**Ppp2r3a (3222402P14Rik protein), Mus musculus**

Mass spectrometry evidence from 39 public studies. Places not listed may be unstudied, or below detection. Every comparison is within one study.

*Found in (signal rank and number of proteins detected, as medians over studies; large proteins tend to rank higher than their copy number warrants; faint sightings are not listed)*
  3T3-L1 adipocytes  no. 290 of 3000 (1 study)
  MIN6 cells  no. 1900 of 8300 (1 study)
  heart left ventricle  no. 1600 of 5100 (1 study)
  soleus muscle  no. 1500 of 5000 (3 studies, 650 to 2800)
  quadriceps muscle  no. 1700 of 4700 (2 studies, 910 to 2600)
  rectus femoris muscle  no. 1600 of 2700 (1 study)
  left atrium  no. 2400 of 5500 (1 study)
  mast cells  no. 2700 of 6600 (1 study)
  right atrium  no. 2400 of 5500 (1 study)
  right ventricle  no. 2400 of 5000 (2 studies, 2300 to 2600)
  left ventricle  no. 2500 of 4900 (2 studies, 2100 to 2900)
  heart  no. 2500 of 4600 (14 studies, middle half 2200 to 2900)
  tibialis anterior muscle  no. 2000 of 3000 (1 study)
  skeletal muscle  no. 2400 of 4200 (2 studies, 2300 to 2400)
  kidney  no. 4200 of 11000 (1 study)
  embryonic fibroblasts  no. 4500 of 8400 (2 studies, 3900 to 5000)
  liver  no. 5000 of 11000 (1 study)
  spinal cord stem cell cultures  no. 4500 of 7700 (1 study)
  C2C12 cells  no. 4600 of 7200 (1 study)
  brain  no. 5100 of 8800 (2 studies, 4300 to 5900)
  embryonic stem cells  no. 4700 of 7200 (1 study)
  NIH-3T3 cells  no. 4600 of 6800 (1 study)
  posterior presomitic mesoderm  no. 4900 of 7800 (1 study)
  somites  no. 5000 of 7500 (1 study)
  glomeruli  no. 5700 of 9700 (1 study)
  anterior presomitic mesoderm  no. 5100 of 7500 (1 study)

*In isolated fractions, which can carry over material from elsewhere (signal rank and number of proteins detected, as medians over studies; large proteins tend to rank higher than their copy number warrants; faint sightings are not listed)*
  gastrocnemius muscle, soluble fraction  no. 1200 of 4300 (1 study)
  heart left ventricle, soluble fraction  no. 1400 of 5500 (1 study)

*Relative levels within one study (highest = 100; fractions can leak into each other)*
  right atrium 100, left atrium 90, right ventricle 71, left ventricle 49
  kidney 100, liver 67, brain 49

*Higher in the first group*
  CD3/CD28 activation for 48 h vs non-stimulated, empty vector [primary CD4+ T cells from mice transduced with an empty vector]: quantified only in Control 48 h (n=4)

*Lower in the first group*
  germline Ucp1 knockout vs wild type [brown adipose tissue of adult mice]: 1.4× (n=8)
  heterozygous Chchd10 mutant knock-in vs wild type [heart tissue of mice]: 2× (n=4)
  IgE and IL-4 vs untreated [cultured primary mouse mast cells]: 1.8× (n=4)
  IL-4 and IL-33 vs untreated [cultured primary mouse mast cells]: 1.6× (n=4)
  IgE, IL-4 and IL-33 vs untreated [cultured primary mouse mast cells]: 2.1× (n=4)

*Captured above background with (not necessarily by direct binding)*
  BirA*-GIT1 proximity labelling vs BirA* alone [streptavidin pull-downs of biotinylated proteins from mouse im-PSC-C2 pancreatic fibroblasts]: quantified only in GIT1 bait (n=3)
  BirA*-LPP proximity labelling vs BirA* alone [streptavidin pull-downs of biotinylated proteins from mouse im-PSC-C2 pancreatic fibroblasts]: quantified only in LPP bait (n=3)
  BirA*-TRIP6 proximity labelling vs BirA* alone [streptavidin pull-downs of biotinylated proteins from mouse im-PSC-C2 pancreatic fibroblasts]: quantified only in TRIP6 bait (n=3)
  BirA*-p130Cas proximity labelling vs BirA* alone [streptavidin pull-downs of biotinylated proteins from mouse im-PSC-C2 pancreatic fibroblasts]: quantified only in p130Cas bait (n=3)

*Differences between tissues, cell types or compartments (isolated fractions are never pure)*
  kidney vs brain [Mus musculus]: 2× higher (n=2)
  left atrium vs left ventricle [heart tissue of mice]: 1.8× higher (n=3)
  liver vs brain [Mus musculus]: 1.4× higher (n=2)

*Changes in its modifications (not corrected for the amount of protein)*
  S154 phosphorylation (B2RXC8): dexamethasone vs untreated, both unstimulated [mouse 3T3-L1 adipocytes differentiated in culture]: 1.9× lower (n=4)